Title: Schizosaccharomyces pombe SPCC965.04c, ATP-dependent zinc metalloprotease YME1 homolog [O59824]

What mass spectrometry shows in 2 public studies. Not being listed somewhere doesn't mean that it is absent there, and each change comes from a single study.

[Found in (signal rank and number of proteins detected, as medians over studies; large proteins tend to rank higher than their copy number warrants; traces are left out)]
• cultured cells; no. 1900 of 3600 (1 study)

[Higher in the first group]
• fission yeast p41-nmt1:slp1 cells grown in EMM | thiamine (3 h, slp1 repression) vs no thiamine (3 h) | 1.9× (n=4)
• fission yeast p41-nmt1:slp1 cells grown in EMM | thiamine (4 h, slp1 repression) vs 0 h | 1.9× (n=4)
• fission yeast p41-nmt1:slp1 cells grown in EMM | thiamine (5 h, slp1 repression) vs 0 h | 3× (n=4)
• fission yeast p41-nmt1:slp1 cells grown in EMM | thiamine (6 h, slp1 repression) vs 0 h | 3.5× (n=4)